# Proteome of wild-type human iPSC-derived macrophages [1-249 of 3738]

Human induced pluripotent stem cells were turned into blood progenitors on a stromal feeder layer, then expanded with GM-CSF and M-CSF and matured into macrophages over about a month in culture. These wild-type cells are the reference for a study of the Wiskott–Aldrich syndrome protein (WASP), a blood-cell-specific regulator of actin polymerisation that the study also links to nuclear speckles and RNA splicing. Whole cells were lysed and their proteins measured by label-free data-independent mass spectrometry.

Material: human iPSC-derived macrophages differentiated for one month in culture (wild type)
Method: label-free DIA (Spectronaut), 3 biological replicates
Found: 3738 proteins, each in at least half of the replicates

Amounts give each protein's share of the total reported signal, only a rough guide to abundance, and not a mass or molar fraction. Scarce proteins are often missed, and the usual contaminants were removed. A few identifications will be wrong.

| symbol | protein | amount (%) |
| --- | --- | --- |
| ACTB | Actin, cytoplasmic 1 | 6.2 |
| VIM | Vimentin | 2.8 |
| PKM | Pyruvate kinase PKM | 1.2 |
| H4C1 | Histone H4 | 0.87 |
| CTSD | Cathepsin D | 0.8 |
| S100A11 | Protein S100-A11 | 0.8 |
| ATP5F1A | ATP synthase F(1) complex subunit alpha, mitochondrial | 0.74 |
| EEF1A1 | Elongation factor 1-alpha 1 | 0.72 |
| FABP5 | Fatty acid-binding protein 5 | 0.6 |
| H2AC6 | Histone H2A type 1-C | 0.56 |
| ANXA2 | Annexin A2 | 0.53 |
| ANXA5 | Annexin A5 | 0.53 |
| LCP1 | Plastin-2 | 0.53 |
| SLC25A5 | ADP/ATP translocase 2 | 0.53 |
| CTSB | Cathepsin B | 0.52 |
| SH3BGRL3 | SH3 domain-binding glutamic acid-rich-like protein 3 | 0.46 |
| CSTB | Cystatin-B | 0.45 |
| ATP5F1B | ATP synthase F(1) complex subunit beta, mitochondrial | 0.44 |
| TUBA1A | Tubulin alpha-1A chain | 0.43 |
| H2BC11/H2BC17/H2BC3/… | Histone H2B type 1-J | 0.42 |
| GSN | Gelsolin | 0.42 |
| PSAP | Prosaposin | 0.42 |
| TGM2 | Protein-glutamine gamma-glutamyltransferase 2 | 0.42 |
| PRDX1 | Peroxiredoxin-1 | 0.4 |
| CHIT1 | Chitotriosidase-1 | 0.37 |
| CALR | Calreticulin | 0.36 |
| S100A6 | Protein S100-A6 | 0.36 |
| ASAH1 | Acid ceramidase | 0.35 |
| GAPDH | Glyceraldehyde-3-phosphate dehydrogenase | 0.35 |
| MDH1 | Malate dehydrogenase, cytoplasmic | 0.33 |
| LGALS1 | Galectin-1 | 0.33 |
| CSE1L | Exportin-2 | 0.32 |
| CAPG | Macrophage-capping protein | 0.32 |
| RAB6A | Ras-related protein Rab-6A | 0.31 |
| H3C1/H3-3A/H3-4/… | Histone H3.1 | 0.31 |
| CTSZ | Cathepsin Z | 0.31 |
| RAC1 | Ras-related C3 botulinum toxin substrate 1 | 0.3 |
| TUBB4B | Tubulin beta-4B chain | 0.3 |
| LGALS3 | Galectin-3 | 0.29 |
| GM2A | Ganglioside GM2 activator | 0.29 |
| RDX | Radixin | 0.29 |
| PRDX6 | Peroxiredoxin-6 | 0.28 |
| FBP1 | Fructose-1,6-bisphosphatase 1 | 0.28 |
| G6PD | Glucose-6-phosphate 1-dehydrogenase | 0.28 |
| PGD | 6-phosphogluconate dehydrogenase, decarboxylating | 0.27 |
| RPS27A | Ubiquitin-ribosomal protein eS31 fusion protein | 0.27 |
| ENO1 | Alpha-enolase | 0.27 |
| MIF | Macrophage migration inhibitory factor | 0.26 |
| VDAC1 | Non-selective voltage-gated ion channel VDAC1 | 0.26 |
| PGK1 | Phosphoglycerate kinase 1 | 0.26 |
| TMSB4X | Thymosin beta-4 | 0.26 |
| LDHB | L-lactate dehydrogenase B chain | 0.25 |
| HSPA5 | Endoplasmic reticulum chaperone BiP | 0.25 |
| GPNMB | Transmembrane glycoprotein NMB | 0.25 |
| HSP90AB1 | Heat shock protein HSP 90-beta | 0.25 |
| GDI2 | Rab GDP dissociation inhibitor beta | 0.25 |
| RAB7A | Ras-related protein Rab-7a | 0.25 |
| LDHA | L-lactate dehydrogenase A chain | 0.24 |
| TPM3 | Tropomyosin alpha-3 chain | 0.23 |
| YWHAB | 14-3-3 protein beta/alpha | 0.23 |
| HSPA2 | Heat shock-related 70 kDa protein 2 | 0.23 |
| CFL2 | Cofilin-2 | 0.23 |
| VAT1 | Synaptic vesicle membrane protein VAT-1 homolog | 0.23 |
| CA2 | Carbonic anhydrase 2 | 0.22 |
| MSN | Moesin | 0.22 |
| FABP3 | Fatty acid-binding protein, heart | 0.22 |
| EEF2 | Elongation factor 2 | 0.21 |
| HSPE1 | 10 kDa heat shock protein, mitochondrial | 0.21 |
| GPX1 | Glutathione peroxidase 1 | 0.21 |
| NCEH1 | Neutral cholesterol ester hydrolase 1 | 0.2 |
| EIF4A1 | Eukaryotic initiation factor 4A-I | 0.2 |
| PRDX3 | Thioredoxin-dependent peroxide reductase, mitochondrial | 0.2 |
| P4HB | Protein disulfide-isomerase | 0.2 |
| SQOR | Sulfide:quinone oxidoreductase, mitochondrial | 0.2 |
| TPI1 | Triosephosphate isomerase | 0.19 |
| XPNPEP3 | Xaa-Pro aminopeptidase 3 | 0.19 |
| ARPC4 | Actin-related protein 2/3 complex subunit 4 | 0.19 |
| RAC2 | Ras-related C3 botulinum toxin substrate 2 | 0.19 |
| ENO3 | Beta-enolase | 0.19 |
| TUBB | Tubulin beta chain | 0.19 |
| HADHB | Trifunctional enzyme subunit beta, mitochondrial | 0.19 |
| BCAP31 | B-cell receptor-associated protein 31 | 0.19 |
| NME2 | Nucleoside diphosphate kinase B | 0.19 |
| HSP90B1 | Endoplasmin | 0.19 |
| RAB35 | Ras-related protein Rab-35 | 0.19 |
| IDH2 | Isocitrate dehydrogenase [NADP], mitochondrial | 0.19 |
| RAB8A | Ras-related protein Rab-8A | 0.18 |
| CYP27A1 | Sterol 26-hydroxylase, mitochondrial | 0.18 |
| ATP6V1A | V-type proton ATPase catalytic subunit A | 0.18 |
| LAMP1 | Lysosome-associated membrane glycoprotein 1 | 0.18 |
| MDH2 | Malate dehydrogenase, mitochondrial | 0.18 |
| ACP5 | Tartrate-resistant acid phosphatase type 5 | 0.18 |
| VDAC2 | Non-selective voltage-gated ion channel VDAC2 | 0.18 |
| HADHA | Trifunctional enzyme subunit alpha, mitochondrial | 0.18 |
| HEXB | Beta-hexosaminidase subunit beta | 0.18 |
| PDIA3 | Protein disulfide-isomerase A3 | 0.18 |
| ACTN1 | Alpha-actinin-1 | 0.18 |
| CORO1C | Coronin-1C | 0.18 |
| ARPC5 | Actin-related protein 2/3 complex subunit 5 | 0.18 |
| P62158 |  | 0.17 |
| VCP | Transitional endoplasmic reticulum ATPase | 0.17 |
| CFL1 | Cofilin-1 | 0.17 |
| HSPD1 | 60 kDa heat shock protein, mitochondrial | 0.17 |
| ALDOA | Fructose-bisphosphate aldolase A | 0.17 |
| PFN1 | Profilin-1 | 0.16 |
| ANXA1 | Annexin A1 | 0.16 |
| ACTR3 | Actin-related protein 3 | 0.16 |
| HSPB1 | Heat shock protein beta-1 | 0.16 |
| RAB11B | Ras-related protein Rab-11B | 0.16 |
| HSP90AA1 | Heat shock protein HSP 90-alpha | 0.16 |
| HSD17B4 | Peroxisomal multifunctional enzyme type 2 | 0.16 |
| HK3 | Hexokinase-3 | 0.16 |
| ARPC2 | Actin-related protein 2/3 complex subunit 2 | 0.16 |
| TFRC | Transferrin receptor protein 1 | 0.16 |
| TRIM4 | E3 ubiquitin-protein ligase TRIM4 | 0.16 |
| PPIA | Peptidyl-prolyl cis-trans isomerase A | 0.16 |
| ACAA2 | 3-ketoacyl-CoA thiolase, mitochondrial | 0.15 |
| GSTO1 | Glutathione S-transferase omega-1 | 0.15 |
| MT-CO2 | Cytochrome c oxidase subunit 2 | 0.15 |
| TCIRG1 | V-type proton ATPase 116 kDa subunit a 3 | 0.15 |
| HSPA9 | Stress-70 protein, mitochondrial | 0.15 |
| HEXA | Beta-hexosaminidase subunit alpha | 0.15 |
| DLST | Dihydrolipoyllysine-residue succinyltransferase component of 2-oxoglutarate dehydrogenase complex, mitochondrial | 0.15 |
| HSPA8 | Heat shock cognate 71 kDa protein | 0.15 |
| SLC37A2 | Glucose-6-phosphate exchanger SLC37A2 | 0.15 |
| RAP1A | Ras-related protein Rap-1A | 0.14 |
| VDAC3 | Non-selective voltage-gated ion channel VDAC3 | 0.14 |
| CAPZA1 | F-actin-capping protein subunit alpha-1 | 0.14 |
| FBP2 | Fructose-1,6-bisphosphatase isozyme 2 | 0.14 |
| DBI | Acyl-CoA-binding protein | 0.14 |
| IDH1 | Isocitrate dehydrogenase [NADP] cytoplasmic | 0.14 |
| MYH9 | Myosin-9 | 0.14 |
| DECR1 | 2,4-dienoyl-CoA reductase [(3E)-enoyl-CoA-producing], mitochondrial | 0.14 |
| PCK2 | Phosphoenolpyruvate carboxykinase [GTP], mitochondrial | 0.14 |
| RHOA | Transforming protein RhoA | 0.14 |
| PLD3 | 5'-3' exonuclease PLD3 | 0.14 |
| H2BC12/H2BC5/H2BC4/… | Histone H2B type 1-K | 0.14 |
| ARL8A | ADP-ribosylation factor-like protein 8A | 0.14 |
| MYL6 | Myosin light polypeptide 6 | 0.14 |
| WDR1 | WD repeat-containing protein 1 | 0.13 |
| GALM | Galactose mutarotase | 0.13 |
| GNA13 | Guanine nucleotide-binding protein subunit alpha-13 | 0.13 |
| CNDP2 | Cytosolic non-specific dipeptidase | 0.13 |
| PPIB | Peptidyl-prolyl cis-trans isomerase B | 0.13 |
| ITGB2 | Integrin beta-2 | 0.13 |
| SH3BGRL | Adapter SH3BGRL | 0.13 |
| ATP5PO | ATP synthase peripheral stalk subunit OSCP, mitochondrial | 0.13 |
| SOD2 | Superoxide dismutase [Mn], mitochondrial | 0.13 |
| FERMT3 | Fermitin family homolog 3 | 0.13 |
| GNS | N-acetylglucosamine-6-sulfatase | 0.13 |
| ATP6V1B2 | V-type proton ATPase subunit B, brain isoform | 0.13 |
| ARPC1B | Actin-related protein 2/3 complex subunit 1B | 0.13 |
| GSTP1 | Glutathione S-transferase P | 0.12 |
| GRN | Progranulin | 0.12 |
| ATP5F1C | ATP synthase F(1) complex subunit gamma, mitochondrial | 0.12 |
| ACOT1 | Acyl-coenzyme A thioesterase 1 | 0.12 |
| GLUD1 | Glutamate dehydrogenase 1, mitochondrial | 0.12 |
| MYL12B/MYL12A | Myosin regulatory light chain 12B | 0.12 |
| EVL | Ena/VASP-like protein | 0.12 |
| TXN | Thioredoxin | 0.12 |
| ATP5F1D | ATP synthase F(1) complex subunit delta, mitochondrial | 0.12 |
| ANXA4 | Annexin A4 | 0.11 |
| GSR | Glutathione reductase, mitochondrial | 0.11 |
| PHB1 | Prohibitin 1 | 0.11 |
| CANX | Calnexin | 0.11 |
| S100A4 | Protein S100-A4 | 0.11 |
| MAN2B1 | Lysosomal alpha-mannosidase | 0.11 |
| LASP1 | LIM and SH3 domain protein 1 | 0.11 |
| PGAM1 | Phosphoglycerate mutase 1 | 0.11 |
| ATP6V1E1 | V-type proton ATPase subunit E 1 | 0.11 |
| HNRNPK | Heterogeneous nuclear ribonucleoprotein K | 0.11 |
| GNB2 | Guanine nucleotide-binding protein G(I)/G(S)/G(T) subunit beta-2 | 0.11 |
| TLN1 | Talin-1 | 0.11 |
| ATP5PD | ATP synthase peripheral stalk subunit d, mitochondrial | 0.11 |
| RACK1 | Small ribosomal subunit protein RACK1 | 0.1 |
| ARPC3 | Actin-related protein 2/3 complex subunit 3 | 0.1 |
| RPL6 | Large ribosomal subunit protein eL6 | 0.1 |
| MGST3 | Glutathione S-transferase 3, mitochondrial | 0.1 |
| DDOST | Dolichyl-diphosphooligosaccharide--protein glycosyltransferase 48 kDa subunit | 0.1 |
| GPI | Glucose-6-phosphate isomerase | 0.1 |
| TPM2 | Tropomyosin beta chain | 0.1 |
| CLIC1 | Chloride intracellular channel protein 1 | 0.1 |
| HK1 | Hexokinase-1 | 0.1 |
| RPS3 | Small ribosomal subunit protein uS3 | 0.1 |
| ANXA11 | Annexin A11 | 0.099 |
| LAP3 | Cytosol aminopeptidase | 0.098 |
| UCHL1 | Ubiquitin carboxyl-terminal hydrolase isozyme L1 | 0.096 |
| ZYX | Zyxin | 0.095 |
| NAGK | N-acetyl-D-glucosamine kinase | 0.095 |
| TPP1 | Tripeptidyl-peptidase 1 | 0.095 |
| PHB2 | Prohibitin-2 | 0.095 |
| CLTC | Clathrin heavy chain 1 | 0.095 |
| RPS25 | Small ribosomal subunit protein eS25 | 0.094 |
| HNRNPA2B1 | Heterogeneous nuclear ribonucleoproteins A2/B1 | 0.094 |
| ACADM | Medium-chain specific acyl-CoA dehydrogenase, mitochondrial | 0.094 |
| COX6B1 | Cytochrome c oxidase subunit 6B1 | 0.094 |
| TUBA4A | Tubulin alpha-4A chain | 0.093 |
| CAPZB | F-actin-capping protein subunit beta | 0.093 |
| FUCA1 | Tissue alpha-L-fucosidase | 0.093 |
| CD63 | CD63 antigen | 0.092 |
| RAB5A | Ras-related protein Rab-5A | 0.092 |
| YWHAZ | 14-3-3 protein zeta/delta | 0.092 |
| AKR1B1 | Aldo-keto reductase family 1 member B1 | 0.092 |
| H1-2 | Histone H1.2 | 0.092 |
| MACROH2A1 | Core histone macro-H2A.1 | 0.092 |
| CAP1 | Adenylyl cyclase-associated protein 1 | 0.091 |
| SCARB2 | Lysosome membrane protein 2 | 0.091 |
| EHBP1L1 | EH domain-binding protein 1-like protein 1 | 0.091 |
| LSP1 | Lymphocyte-specific protein 1 | 0.09 |
| TUFM | Elongation factor Tu, mitochondrial | 0.09 |
| WARS1 | Tryptophan--tRNA ligase, cytoplasmic | 0.09 |
| UBA1 | Ubiquitin-like modifier-activating enzyme 1 | 0.09 |
| MYH10 | Myosin-10 | 0.089 |
| ITGAX | Integrin alpha-X | 0.089 |
| CALU | Calumenin | 0.089 |
| COTL1 | Coactosin-like protein | 0.088 |
| ACO2 | Aconitate hydratase, mitochondrial | 0.088 |
| CTSS | Cathepsin S | 0.088 |
| IQGAP1 | Ras GTPase-activating-like protein IQGAP1 | 0.088 |
| HLA-B | HLA class I histocompatibility antigen, B alpha chain | 0.087 |
| SFXN3 | Sideroflexin-3 | 0.087 |
| CD9 | CD9 antigen | 0.087 |
| RPL26L1 | Ribosomal protein uL24-like | 0.087 |
| RPL27A | Large ribosomal subunit protein uL15 | 0.087 |
| COX7A2 | Cytochrome c oxidase subunit 7A2, mitochondrial | 0.086 |
| ATP1A1 | Sodium/potassium-transporting ATPase subunit alpha-1 | 0.086 |
| SFN | 14-3-3 protein sigma | 0.086 |
| MYH11 | Myosin-11 | 0.085 |
| VPS35 | Vacuolar protein sorting-associated protein 35 | 0.085 |
| RAB1B | Ras-related protein Rab-1B | 0.085 |
| ATP5ME | ATP synthase F(0) complex subunit e, mitochondrial | 0.085 |
| RPL18 | Large ribosomal subunit protein eL18 | 0.084 |
| RPS9 | Small ribosomal subunit protein uS4 | 0.084 |
| LIPA | Lysosomal acid lipase/cholesteryl ester hydrolase | 0.083 |
| STIP1 | Stress-induced-phosphoprotein 1 | 0.082 |
| RPL22 | Large ribosomal subunit protein eL22 | 0.082 |
| GNB1 | Guanine nucleotide-binding protein G(I)/G(S)/G(T) subunit beta-1 | 0.082 |
| ARL6IP5 | PRA1 family protein 3 | 0.081 |
| RPS28 | Small ribosomal subunit protein eS28 | 0.081 |
| LGALS9B/LGALS9C | Galectin-9B | 0.081 |
| FLNA | Filamin-A | 0.08 |
| NPC2 | NPC intracellular cholesterol transporter 2 | 0.08 |
| ATP6V1H | V-type proton ATPase subunit H | 0.08 |
| RPL13 | Large ribosomal subunit protein eL13 | 0.08 |
| SLC25A3 | Solute carrier family 25 member 3 | 0.08 |
| CORO1B | Coronin-1B | 0.079 |
| PTPN6 | Tyrosine-protein phosphatase non-receptor type 6 | 0.079 |
| UQCRC1 | Cytochrome b-c1 complex subunit 1, mitochondrial | 0.078 |
| MGST2 | Microsomal glutathione S-transferase 2 | 0.078 |

Alongside actin and vimentin, the top of the list is rich in lysosomal proteins such as cathepsins D, B and Z and prosaposin, and in the macrophage enzyme chitotriosidase. Actin-remodelling proteins typical of phagocytes, including plastin-2, gelsolin and macrophage-capping protein, also rank highly. Values are each protein's share of total measured intensity, not absolute amounts. The three replicates are repeat cultures derived from a single stem-cell line, not separate donors. Cells derived from stem cells in vitro may not fully match tissue or blood-derived macrophages.